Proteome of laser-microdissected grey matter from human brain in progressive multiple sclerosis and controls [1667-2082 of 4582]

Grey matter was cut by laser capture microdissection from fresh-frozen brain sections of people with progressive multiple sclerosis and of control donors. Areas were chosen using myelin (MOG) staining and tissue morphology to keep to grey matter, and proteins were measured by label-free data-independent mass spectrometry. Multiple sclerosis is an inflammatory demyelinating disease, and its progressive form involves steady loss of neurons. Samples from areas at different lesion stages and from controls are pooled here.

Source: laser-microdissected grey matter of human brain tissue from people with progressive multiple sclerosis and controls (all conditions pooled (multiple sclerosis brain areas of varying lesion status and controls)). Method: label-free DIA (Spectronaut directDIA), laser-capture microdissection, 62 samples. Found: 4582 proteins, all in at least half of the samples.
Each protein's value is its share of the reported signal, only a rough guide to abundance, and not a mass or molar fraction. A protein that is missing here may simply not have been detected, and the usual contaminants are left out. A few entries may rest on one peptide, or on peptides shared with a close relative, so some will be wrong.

PRKRA (Interferon-inducible double-stranded RNA-dependent protein kinase activator A): 75 ppm; GDAP1 (Ganglioside-induced differentiation-associated protein 1): 74 ppm; TTN (Titin): 74 ppm; MRPS7 (Small ribosomal subunit protein uS7m): 74 ppm; CARMIL2 (Capping protein, Arp2/3 and myosin-I linker protein 2): 74 ppm; SLC30A9 (Proton-coupled zinc antiporter SLC30A9, mitochondrial): 74 ppm; CALD1 (Caldesmon): 74 ppm; C2CD2L (Phospholipid transfer protein C2CD2L): 74 ppm; PRKCE (Protein kinase C epsilon type): 74 ppm; HPCA (Neuron-specific calcium-binding protein hippocalcin): 74 ppm; CISD2 (CDGSH iron-sulfur domain-containing protein 2): 74 ppm; RPS2 (Small ribosomal subunit protein uS5): 74 ppm; HMGN2 (Non-histone chromosomal protein HMG-17): 74 ppm; RCN1 (Reticulocalbin-1): 74 ppm; CAPNS1 (Calpain small subunit 1): 74 ppm; PTGES2 (Prostaglandin E synthase 2): 74 ppm; MYL6B (Myosin light chain 6B): 74 ppm; PAM (Peptidyl-glycine alpha-amidating monooxygenase): 74 ppm; COPB2 (Coatomer subunit beta'): 74 ppm; HNRNPH2 (Heterogeneous nuclear ribonucleoprotein H2): 73 ppm; KCNMA1 (Calcium-activated potassium channel subunit alpha-1): 73 ppm; COPS8 (COP9 signalosome complex subunit 8): 73 ppm; CACNA1C (Voltage-dependent L-type calcium channel subunit alpha-1C): 73 ppm, detected in 60 of 62; LMAN2 (Vesicular integral-membrane protein VIP36): 73 ppm; ABLIM2 (Actin-binding LIM protein 2): 73 ppm.
PGM2 (Phosphopentomutase): 73 ppm; RPL27 (Large ribosomal subunit protein eL27): 73 ppm; SLC24A2 (Sodium/potassium/calcium exchanger 2): 73 ppm; CLVS1 (Clavesin-1): 73 ppm; ANKS1B (Ankyrin repeat and sterile alpha motif domain-containing protein 1B): 73 ppm; WDR77 (Methylosome protein WDR77): 73 ppm; GALK1 (Galactokinase): 73 ppm; RPS12 (Small ribosomal subunit protein eS12): 72 ppm; ADSS2 (Adenylosuccinate synthetase isozyme 2): 72 ppm; MARK3 (MAP/microtubule affinity-regulating kinase 3): 72 ppm; SEC23A (Protein transport protein Sec23A): 72 ppm; MAP6D1 (MAP6 domain-containing protein 1): 72 ppm; CNPY2 (Protein canopy homolog 2): 72 ppm; TBK1 (Serine/threonine-protein kinase TBK1): 72 ppm; SLC27A4 (Long-chain fatty acid transport protein 4): 72 ppm; SSR1 (Translocon-associated protein subunit alpha): 72 ppm; PSMC6 (26S proteasome regulatory subunit 10B): 72 ppm; NEBL (Nebulette): 72 ppm; ARHGAP44 (Rho GTPase-activating protein 44): 72 ppm; KHDRBS3 (KH domain-containing, RNA-binding, signal transduction-associated protein 3): 72 ppm; RELCH (RAB11-binding protein RELCH): 72 ppm; NOVA1 (RNA-binding protein Nova-1): 72 ppm; SYNCRIP (Heterogeneous nuclear ribonucleoprotein Q): 72 ppm; DLGAP3 (Disks large-associated protein 3): 72 ppm; GAD1 (Glutamate decarboxylase 1): 71 ppm.
AKAP5 (A-kinase anchor protein 5): 71 ppm; ERI3 (ERI1 exoribonuclease 3): 71 ppm; ARMC10 (Armadillo repeat-containing protein 10): 71 ppm; HIBCH (3-hydroxyisobutyryl-CoA hydrolase, mitochondrial): 71 ppm; PIP5K1C (Phosphatidylinositol 4-phosphate 5-kinase type-1 gamma): 71 ppm; PSMD6 (26S proteasome non-ATPase regulatory subunit 6): 71 ppm; MAPK8IP3 (C-Jun-amino-terminal kinase-interacting protein 3): 71 ppm; PDAP1 (28 kDa heat- and acid-stable phosphoprotein): 71 ppm; NBEA (Neurobeachin): 71 ppm; PPIL1 (Peptidyl-prolyl cis-trans isomerase-like 1): 71 ppm; APOL2 (Apolipoprotein L2): 71 ppm; RPS21 (Small ribosomal subunit protein eS21): 71 ppm; EIPR1 (EARP and GARP complex-interacting protein 1): 71 ppm; TMEM11 (Transmembrane protein 11, mitochondrial): 70 ppm; NIPSNAP3A (Protein NipSnap homolog 3A): 70 ppm; CSE1L (Exportin-2): 70 ppm; GUCY1B1 (Guanylate cyclase soluble subunit beta-1): 70 ppm; LTA4H (Leukotriene A-4 hydrolase): 70 ppm; ATP1B3 (Sodium/potassium-transporting ATPase subunit beta-3): 70 ppm; LIN7C (Protein lin-7 homolog C): 70 ppm; SLC9A7 (Sodium/hydrogen exchanger 7): 70 ppm; H1-5 (Histone H1.5): 70 ppm; NECAB2 (N-terminal EF-hand calcium-binding protein 2): 70 ppm; MFF (Mitochondrial fission factor): 69 ppm; COQ3 (Ubiquinone biosynthesis O-methyltransferase, mitochondrial): 69 ppm.
RPL28 (Large ribosomal subunit protein eL28): 69 ppm; PAK3 (Serine/threonine-protein kinase PAK 3): 69 ppm; BRSK2 (Serine/threonine-protein kinase BRSK2): 69 ppm; CERS1 (Ceramide synthase 1): 69 ppm; RDH14 (Retinol dehydrogenase 14): 69 ppm; C1QC (Complement C1q subcomponent subunit C): 69 ppm; RPLP2 (Large ribosomal subunit protein P2): 69 ppm; MCAM (Cell surface glycoprotein MUC18): 69 ppm; TARS3 (Threonine--tRNA ligase 2, cytoplasmic): 69 ppm; GSK3B (Glycogen synthase kinase-3 beta): 69 ppm; FBXL16 (F-box/LRR-repeat protein 16): 69 ppm; IRGQ (Immunity-related GTPase family Q protein): 69 ppm; UNC13A (Protein unc-13 homolog A): 69 ppm; CACNA2D2 (Voltage-dependent calcium channel subunit alpha-2/delta-2): 69 ppm; DHX15 (ATP-dependent RNA helicase DHX15): 69 ppm; BAG3 (BAG family molecular chaperone regulator 3): 69 ppm; TXNDC17 (Thioredoxin domain-containing protein 17): 69 ppm; RAD23A (UV excision repair protein RAD23 homolog A): 68 ppm; WDR44 (WD repeat-containing protein 44): 68 ppm; CYTH2 (Cytohesin-2): 68 ppm; MT-ND5 (NADH-ubiquinone oxidoreductase chain 5): 68 ppm; NRBP1 (Nuclear receptor-binding protein): 68 ppm; ALDH1A3 (Retinaldehyde dehydrogenase 3): 68 ppm; RYR2 (Ryanodine receptor 2): 68 ppm; RALYL (RNA-binding Raly-like protein): 68 ppm.
RTN4RL2 (Reticulon-4 receptor-like 2): 68 ppm; DPY19L1 (Dpy-19 like C-mannosyltransferase 1): 68 ppm; NECAB1 (N-terminal EF-hand calcium-binding protein 1): 68 ppm; KIF5B (Kinesin-1 heavy chain): 68 ppm; ACSS1 (Acetyl-coenzyme A synthetase 2-like, mitochondrial): 68 ppm; NUAK1 (NUAK family SNF1-like kinase 1): 68 ppm; SSB (Lupus La protein): 68 ppm; RPL36AL (Ribosomal protein eL42-like): 67 ppm; TSN (Translin): 67 ppm; PARP1 (Poly [ADP-ribose] polymerase 1): 67 ppm; CAMK1 (Calcium/calmodulin-dependent protein kinase type 1): 67 ppm; TIPRL (TIP41-like protein): 67 ppm; NDUFC2 (NADH dehydrogenase [ubiquinone] 1 subunit C2): 67 ppm; GGCT (Gamma-glutamylcyclotransferase): 67 ppm; PMVK (Phosphomevalonate kinase): 67 ppm; TST (Thiosulfate sulfurtransferase): 67 ppm; EMC1 (ER membrane protein complex subunit 1): 67 ppm; RPS6KA2 (Ribosomal protein S6 kinase alpha-2): 67 ppm; CCAR2 (Cell cycle and apoptosis regulator protein 2): 67 ppm; PLEKHA1 (Pleckstrin homology domain-containing family A member 1): 67 ppm; ACAD8 (Isobutyryl-CoA dehydrogenase, mitochondrial): 67 ppm; MYH11 (Myosin-11): 67 ppm; PRDX4 (Peroxiredoxin-4): 67 ppm; GMPPB (Mannose-1-phosphate guanylyltransferase catalytic subunit beta): 67 ppm; COPA (Coatomer subunit alpha): 66 ppm.
PTGR1 (Prostaglandin reductase 1): 66 ppm; PRKDC (DNA-dependent protein kinase catalytic subunit): 66 ppm; ETHE1 (Persulfide dioxygenase ETHE1, mitochondrial): 66 ppm; WDR13 (WD repeat-containing protein 13): 66 ppm; EIF6 (Eukaryotic translation initiation factor 6): 66 ppm; H1-10 (Histone H1.10): 66 ppm; DNAJB4 (DnaJ homolog subfamily B member 4): 66 ppm; SLC32A1 (Vesicular inhibitory amino acid transporter): 66 ppm; CAPG (Macrophage-capping protein): 66 ppm; VPS26B (Vacuolar protein sorting-associated protein 26B): 66 ppm; RAP1GAP (Rap1 GTPase-activating protein 1): 66 ppm; FGA (Fibrinogen alpha chain): 66 ppm; LYRM4 (LYR motif-containing protein 4): 66 ppm; ITSN1 (Intersectin-1): 66 ppm; ATP6V1G1 (V-type proton ATPase subunit G 1): 66 ppm; RABIF (Guanine nucleotide exchange factor MSS4): 66 ppm; NMT1 (Glycylpeptide N-tetradecanoyltransferase 1): 66 ppm; CLIC1 (Chloride intracellular channel protein 1): 65 ppm; HLA-B (HLA class I histocompatibility antigen, B alpha chain): 65 ppm; CIT (Citron Rho-interacting kinase): 65 ppm; GFUS (GDP-L-fucose synthase): 65 ppm; COX17 (Cytochrome c oxidase copper chaperone): 65 ppm; GCLC (Glutamate--cysteine ligase catalytic subunit): 65 ppm; ENSA (Alpha-endosulfine): 65 ppm; VPS4A (Vacuolar protein sorting-associated protein 4A): 65 ppm.
CNTN2 (Contactin-2): 65 ppm; NRBP2 (Nuclear receptor-binding protein 2): 65 ppm; ADAM23 (Disintegrin and metalloproteinase domain-containing protein 23): 65 ppm; PTPRS (Receptor-type tyrosine-protein phosphatase S): 65 ppm; IGKV3D-11/IGKV3-11 (Immunoglobulin kappa variable 3D-11): 65 ppm, detected in 61 of 62; SRGAP3 (SLIT-ROBO Rho GTPase-activating protein 3): 65 ppm; SNAP47 (Synaptosomal-associated protein 47): 65 ppm, detected in 60 of 62; RPL9 (Large ribosomal subunit protein uL6): 65 ppm; SH3BGRL3 (SH3 domain-binding glutamic acid-rich-like protein 3): 65 ppm; LIMCH1 (LIM and calponin homology domains-containing protein 1): 65 ppm; PTPN23 (Tyrosine-protein phosphatase non-receptor type 23): 65 ppm; TAGLN (Transgelin): 65 ppm; NT5DC3 (5'-nucleotidase domain-containing protein 3): 65 ppm; TRAPPC3 (Trafficking protein particle complex subunit 3): 65 ppm; UBA3 (NEDD8-activating enzyme E1 catalytic subunit): 65 ppm; PLEKHA2 (Pleckstrin homology domain-containing family A member 2): 64 ppm; ZYX (Zyxin): 64 ppm; DDOST (Dolichyl-diphosphooligosaccharide--protein glycosyltransferase 48 kDa subunit): 64 ppm; MLEC (Malectin): 64 ppm; GATM (Glycine amidinotransferase, mitochondrial): 64 ppm; COA6 (Cytochrome c oxidase assembly factor 6 homolog): 64 ppm; ORM1 (Alpha-1-acid glycoprotein 1): 64 ppm; UFM1 (Ubiquitin-fold modifier 1): 64 ppm; HYCC2 (Hyccin 2): 64 ppm; GCA (Grancalcin): 64 ppm.
SEC22B (Vesicle-trafficking protein SEC22b): 64 ppm; PREB (Guanine nucleotide-exchange factor SEC12): 64 ppm; RUVBL1 (RuvB-like 1): 64 ppm; TXNDC12 (Thioredoxin domain-containing protein 12): 64 ppm; SCYL1 (N-terminal kinase-like protein): 64 ppm; ARPIN (Arpin): 64 ppm; SNRNP70 (U1 small nuclear ribonucleoprotein 70 kDa): 64 ppm; SNAP29 (Synaptosomal-associated protein 29): 64 ppm; COA3 (Cytochrome c oxidase assembly factor 3 homolog, mitochondrial): 63 ppm; SNTB1 (Beta-1-syntrophin): 63 ppm; NIT1 (Deaminated glutathione amidase): 63 ppm; LAMC1 (Laminin subunit gamma-1): 63 ppm; CLVS2 (Clavesin-2): 63 ppm; NME3 (Nucleoside diphosphate kinase 3): 63 ppm; ALAD (Delta-aminolevulinic acid dehydratase): 63 ppm; GLRX5 (Glutaredoxin-related protein 5, mitochondrial): 63 ppm; PRPSAP1 (Phosphoribosyl pyrophosphate synthase-associated protein 1): 63 ppm; AIDA (Axin interactor, dorsalization-associated protein): 63 ppm; LAMTOR3 (Ragulator complex protein LAMTOR3): 63 ppm; LRRC4B (Leucine-rich repeat-containing protein 4B): 63 ppm, detected in 61 of 62; TOMM40 (Mitochondrial import receptor subunit TOM40 homolog): 63 ppm; COX20 (Cytochrome c oxidase assembly protein COX20, mitochondrial): 63 ppm; MPRIP (Myosin phosphatase Rho-interacting protein): 63 ppm; GK (Glycerol kinase): 63 ppm; CSPG5 (Chondroitin sulfate proteoglycan 5): 63 ppm.
TXN2 (Thioredoxin, mitochondrial): 63 ppm; PPM1A (Protein phosphatase 1A): 63 ppm; NPLOC4 (Nuclear protein localization protein 4 homolog): 63 ppm; PSMD4 (26S proteasome non-ATPase regulatory subunit 4): 63 ppm; FAIM2 (Protein lifeguard 2): 63 ppm; TARS1 (Threonine--tRNA ligase 1, cytoplasmic): 63 ppm; ADAM10 (Disintegrin and metalloproteinase domain-containing protein 10): 63 ppm; CUL1 (Cullin-1): 63 ppm; AMER2 (APC membrane recruitment protein 2): 63 ppm; BROX (BRO1 domain-containing protein BROX): 62 ppm; ISCU (Iron-sulfur cluster assembly enzyme ISCU): 62 ppm; CLPB (Mitochondrial disaggregase): 62 ppm; TXNRD2 (Thioredoxin reductase 2, mitochondrial): 62 ppm; TTC1 (Tetratricopeptide repeat protein 1): 62 ppm; CRACDL (CRACD-like protein): 62 ppm; ADAP1 (Arf-GAP with dual PH domain-containing protein 1): 62 ppm; ATG3 (Ubiquitin-like-conjugating enzyme ATG3): 62 ppm; C2CD4C (C2 calcium-dependent domain-containing protein 4C): 62 ppm; CHORDC1 (Cysteine and histidine-rich domain-containing protein 1): 62 ppm; MACF1 (Microtubule actin crosslinking factor 1): 62 ppm; UBQLN2 (Ubiquilin-2): 62 ppm; MTX1 (Metaxin-1): 62 ppm; PICK1 (PRKCA-binding protein): 62 ppm; KARS1 (Lysine--tRNA ligase): 62 ppm; DPP3 (Dipeptidyl peptidase 3): 62 ppm.
MTSS2 (Protein MTSS 2): 62 ppm; RPL36 (Large ribosomal subunit protein eL36): 62 ppm; PDPK1 (3-phosphoinositide-dependent protein kinase 1): 62 ppm; BCAP31 (B-cell receptor-associated protein 31): 62 ppm; HDGF (Hepatoma-derived growth factor): 61 ppm; CEP170 (Centrosomal protein of 170 kDa): 61 ppm; RANGAP1 (Ran GTPase-activating protein 1): 61 ppm; MARS1 (Methionine--tRNA ligase, cytoplasmic): 61 ppm; PRPS1 (Ribose-phosphate pyrophosphokinase 1): 61 ppm; CASK (Peripheral plasma membrane protein CASK): 61 ppm; PRUNE2 (Protein prune homolog 2): 61 ppm; CYTH1 (Cytohesin-1): 61 ppm, detected in 61 of 62; NUDT4 (Diphosphoinositol polyphosphate phosphohydrolase 2): 61 ppm; DSP (Desmoplakin): 61 ppm; SCG5 (Neuroendocrine protein 7B2): 61 ppm; COPS6 (COP9 signalosome complex subunit 6): 61 ppm; SCP2 (Sterol carrier protein 2): 61 ppm; CTNND1 (Catenin delta-1): 61 ppm; VPS11 (Vacuolar protein sorting-associated protein 11 homolog): 61 ppm; BCAS3 (BCAS3 microtubule associated cell migration factor): 61 ppm; SLTM (SAFB-like transcription modulator): 61 ppm, detected in 55 of 62; ITFG1 (T-cell immunomodulatory protein): 60 ppm; ARMC1 (Armadillo repeat-containing protein 1): 60 ppm; CCNY (Cyclin-Y): 60 ppm; NLGN1 (Neuroligin-1): 60 ppm.
TPP2 (Tripeptidyl-peptidase 2): 60 ppm; PPP5C (Serine/threonine-protein phosphatase 5): 60 ppm; SORT1 (Sortilin): 60 ppm; IGSF21 (Immunoglobulin superfamily member 21): 60 ppm; MCU (Calcium uniporter protein, mitochondrial): 60 ppm; WFS1 (Wolframin): 60 ppm; DENND10 (DENN domain-containing protein 10): 60 ppm; PGRMC2 (Membrane-associated progesterone receptor component 2): 60 ppm; GYG1 (Glycogenin-1): 60 ppm; ATPAF1 (ATP synthase mitochondrial F1 complex assembly factor 1): 60 ppm; STK24 (Serine/threonine-protein kinase 24): 60 ppm; SCO1 (Protein SCO1 homolog, mitochondrial): 60 ppm; USP10 (Ubiquitin carboxyl-terminal hydrolase 10): 60 ppm; PPM1F (Protein phosphatase 1F): 60 ppm; EFR3B (Protein EFR3 homolog B): 60 ppm; FAM171A1 (Protein FAM171A1): 60 ppm; CKAP5 (Cytoskeleton-associated protein 5): 60 ppm; GPR158 (Metabotropic glycine receptor): 60 ppm; SLC30A1 (Proton-coupled zinc antiporter SLC30A1): 60 ppm; COL1A1 (Collagen alpha-1(I) chain): 60 ppm; UTRN (Utrophin): 60 ppm; HNRNPAB (Heterogeneous nuclear ribonucleoprotein A/B): 60 ppm; PLCD3 (1-phosphatidylinositol 4,5-bisphosphate phosphodiesterase delta-3): 60 ppm; LZIC (Protein LZIC): 60 ppm; AP3M1 (AP-3 complex subunit mu-1): 59 ppm.
B2M (Beta-2-microglobulin): 59 ppm; YARS1 (Tyrosine--tRNA ligase, cytoplasmic): 59 ppm; SPR (Sepiapterin reductase): 59 ppm; U2AF2 (Splicing factor U2AF 65 kDa subunit): 59 ppm; ITPR1 (Inositol 1,4,5-trisphosphate-gated calcium channel ITPR1): 59 ppm; DOC2A (Double C2-like domain-containing protein alpha): 59 ppm; GATD1 (Glutamine amidotransferase-like class 1 domain-containing protein 1): 59 ppm; DLGAP4 (Disks large-associated protein 4): 59 ppm; DSCAML1 (Cell adhesion molecule DSCAML1): 59 ppm, detected in 59 of 62; B4GAT1 (Beta-1,4-glucuronyltransferase 1): 59 ppm; SPTBN4 (Spectrin beta chain, non-erythrocytic 4): 59 ppm; CASKIN1 (Caskin-1): 59 ppm; CZIB (CXXC motif containing zinc binding protein): 59 ppm; IGHM (Immunoglobulin heavy constant mu): 59 ppm; SNX2 (Sorting nexin-2): 59 ppm; P2RY12 (P2Y purinoceptor 12): 59 ppm; ACTR10 (Actin-related protein 10): 59 ppm; GMPR2 (GMP reductase 2): 59 ppm; NCOA7 (Nuclear receptor coactivator 7): 59 ppm; DDX39A (ATP-dependent RNA helicase DDX39A): 59 ppm; RAB8B (Ras-related protein Rab-8B): 59 ppm; FLNC (Filamin-C): 59 ppm; SMS (Spermine synthase): 59 ppm; JPT1 (Jupiter microtubule associated homolog 1): 59 ppm; RAB22A (Ras-related protein Rab-22A): 58 ppm.
AK2 (Adenylate kinase 2, mitochondrial): 58 ppm; DNAJC11 (DnaJ homolog subfamily C member 11): 58 ppm; XPO1 (Exportin-1): 58 ppm; GNA13 (Guanine nucleotide-binding protein subunit alpha-13): 58 ppm; TCEAL3 (Transcription elongation factor A protein-like 3): 58 ppm; SHANK2 (SH3 and multiple ankyrin repeat domains protein 2): 58 ppm; KCNQ2 (Potassium voltage-gated channel subfamily KQT member 2): 58 ppm; PITRM1 (Presequence protease, mitochondrial): 58 ppm; ARF6 (ADP-ribosylation factor 6): 58 ppm; GRIA3 (Glutamate receptor 3): 58 ppm; RAP2B (Ras-related protein Rap-2b): 58 ppm; REEP2 (Receptor expression-enhancing protein 2): 58 ppm; HSPB6 (Heat shock protein beta-6): 58 ppm; CAPRIN1 (Caprin-1): 58 ppm; H1-0 (Histone H1.0): 58 ppm; UBE2O ((E3-independent) E2 ubiquitin-conjugating enzyme): 58 ppm; KCNA4 (Potassium voltage-gated channel subfamily A member 4): 58 ppm, detected in 61 of 62; HDHD2 (Haloacid dehalogenase-like hydrolase domain-containing protein 2): 58 ppm; APOA1 (Apolipoprotein A-I): 58 ppm; CHMP7 (Charged multivesicular body protein 7): 58 ppm; APOA2 (Apolipoprotein A-II): 58 ppm, detected in 61 of 62; EIF3G (Eukaryotic translation initiation factor 3 subunit G): 58 ppm; MARK2 (Serine/threonine-protein kinase MARK2): 58 ppm; GFRA2 (GDNF family receptor alpha-2): 58 ppm; ARL1 (ADP-ribosylation factor-like protein 1): 58 ppm.
FERMT2 (Fermitin family homolog 2): 58 ppm; WIPI2 (WD repeat domain phosphoinositide-interacting protein 2): 57 ppm; NDUFAF3 (NADH dehydrogenase [ubiquinone] 1 alpha subcomplex assembly factor 3): 57 ppm; ADAR (Double-stranded RNA-specific adenosine deaminase): 57 ppm; EIF4G1 (Eukaryotic translation initiation factor 4 gamma 1): 57 ppm; PTMS (Parathymosin): 57 ppm; LAMTOR1 (Ragulator complex protein LAMTOR1): 57 ppm; LLGL1 (Lethal(2) giant larvae protein homolog 1): 57 ppm; FARP1 (FERM, ARHGEF and pleckstrin domain-containing protein 1): 57 ppm; GRM5 (Metabotropic glutamate receptor 5): 57 ppm; PTGR3 (Prostaglandin reductase 3): 57 ppm; HIF1AN (Hypoxia-inducible factor 1-alpha inhibitor): 57 ppm; PNPLA6 (Patatin-like phospholipase domain-containing protein 6): 57 ppm; MTDH (Protein LYRIC): 57 ppm; RPS23 (Small ribosomal subunit protein uS12): 57 ppm; LSM2 (U6 snRNA-associated Sm-like protein LSm2): 57 ppm; EIF2S3 (Eukaryotic translation initiation factor 2 subunit 3): 57 ppm; LAMP1 (Lysosome-associated membrane glycoprotein 1): 57 ppm; PGAM2 (Phosphoglycerate mutase 2): 57 ppm; RPS27L (Ribosomal protein eS27-like): 57 ppm; COPG1 (Coatomer subunit gamma-1): 57 ppm; ARF5 (ADP-ribosylation factor 5): 57 ppm; TIMM10 (Mitochondrial import inner membrane translocase subunit Tim10): 57 ppm; AVL9 (Late secretory pathway protein AVL9 homolog): 56 ppm; CNN1 (Calponin-1): 56 ppm.
TIMM8A (Mitochondrial import inner membrane translocase subunit Tim8 A): 56 ppm; CADPS2 (Calcium-dependent secretion activator 2): 56 ppm; EXOC8 (Exocyst complex component 8): 56 ppm; AIMP2 (Aminoacyl tRNA synthase complex-interacting multifunctional protein 2): 56 ppm; NFU1 (NFU1 iron-sulfur cluster scaffold homolog, mitochondrial): 56 ppm; STK39 (STE20/SPS1-related proline-alanine-rich protein kinase): 56 ppm; MTX3 (Metaxin-3): 56 ppm; SERINC1 (Serine incorporator 1): 56 ppm; SLC14A1 (Urea transporter 1): 56 ppm; IGBP1 (Immunoglobulin-binding protein 1): 56 ppm; ITGB1 (Integrin beta-1): 56 ppm; JUP (Junction plakoglobin): 56 ppm; AASDHPPT (L-aminoadipate-semialdehyde dehydrogenase-phosphopantetheinyl transferase): 56 ppm; HNMT (Histamine N-methyltransferase): 56 ppm; AP1G1 (AP-1 complex subunit gamma-1): 56 ppm; PSMF1 (Proteasome inhibitor PI31 subunit): 56 ppm; NES (Nestin): 56 ppm; MT-CO3 (Cytochrome c oxidase subunit 3): 56 ppm; SHTN1 (Shootin-1): 56 ppm; ASAP1 (Arf-GAP with SH3 domain, ANK repeat and PH domain-containing protein 1): 56 ppm; SF3B2 (Splicing factor 3B subunit 2): 56 ppm; RPL5 (Large ribosomal subunit protein uL18): 55 ppm; EXOC7 (Exocyst complex component 7): 55 ppm; SF3B3 (Splicing factor 3B subunit 3): 55 ppm; DPP7 (Dipeptidyl peptidase 2): 55 ppm.
RRAS2 (Ras-related protein R-Ras2): 55 ppm; PDCD6 (Programmed cell death protein 6): 55 ppm; GSK3A (Glycogen synthase kinase-3 alpha): 55 ppm; GAMT (Guanidinoacetate N-methyltransferase): 55 ppm; GABRB3 (Gamma-aminobutyric acid receptor subunit beta-3): 55 ppm; GRIPAP1 (GRIP1-associated protein 1): 55 ppm; RBP1 (Retinol-binding protein 1): 55 ppm; TMOD1 (Tropomodulin-1): 55 ppm; LYPLA1 (Acyl-protein thioesterase 1): 55 ppm, detected in 61 of 62; COL1A2 (Collagen alpha-2(I) chain): 55 ppm; ASPSCR1 (Tether containing UBX domain for GLUT4): 55 ppm; CAST (Calpastatin): 55 ppm; DGKB (Diacylglycerol kinase beta): 55 ppm; CKAP4 (Cytoskeleton-associated protein 4): 55 ppm; CPNE3 (Copine-3): 55 ppm; GMPPA (Mannose-1-phosphate guanylyltransferase regulatory subunit alpha): 55 ppm; PAIP1 (Polyadenylate-binding protein-interacting protein 1): 55 ppm; AGAP1 (Arf-GAP with GTPase, ANK repeat and PH domain-containing protein 1): 55 ppm; RAPGEF2 (Rap guanine nucleotide exchange factor 2): 55 ppm; ITPKA (Inositol-trisphosphate 3-kinase A): 55 ppm; SCAMP3 (Secretory carrier-associated membrane protein 3): 55 ppm; PDE1B (Dual specificity calcium/calmodulin-dependent 3',5'-cyclic nucleotide phosphodiesterase 1B): 55 ppm; EIF1 (Eukaryotic translation initiation factor 1): 55 ppm; MVD (Diphosphomevalonate decarboxylase): 55 ppm; ADGRL1 (Adhesion G protein-coupled receptor L1): 55 ppm.
PSMA2 (Proteasome subunit alpha type-2): 55 ppm; RAB35 (Ras-related protein Rab-35): 55 ppm; RPS5 (Small ribosomal subunit protein uS7): 54 ppm; GLIPR2 (Golgi-associated plant pathogenesis-related protein 1): 54 ppm; TMEM205 (Transmembrane protein 205): 54 ppm; LYRM7 (Complex III assembly factor LYRM7): 54 ppm; PSMB7 (Proteasome subunit beta type-7): 54 ppm; RTCA (RNA 3'-terminal phosphate cyclase): 54 ppm; ATP6V1F (V-type proton ATPase subunit F): 54 ppm; RPS24 (Small ribosomal subunit protein eS24): 54 ppm; FSD1 (Fibronectin type III and SPRY domain-containing protein 1): 54 ppm; CHCHD6 (MICOS complex subunit MIC25): 54 ppm; CHP1 (Calcineurin B homologous protein 1): 54 ppm; PUF60 (Poly(U)-binding-splicing factor PUF60): 54 ppm; PRMT1 (Protein arginine N-methyltransferase 1): 54 ppm; PRKAR1A (cAMP-dependent protein kinase type I-alpha regulatory subunit): 54 ppm.